## NCU05521 – Protein YOP1 in Neurospora crassa [V5ILG0]

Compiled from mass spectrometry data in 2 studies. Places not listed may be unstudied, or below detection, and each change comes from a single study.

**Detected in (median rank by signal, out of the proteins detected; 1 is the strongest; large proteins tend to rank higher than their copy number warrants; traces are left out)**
- cultured cells  no. 1600 of 3600 (1 study)
- mycelium  no. 1700 of 3600 (1 study)
- conidia  no. 2300 of 3600 (1 study)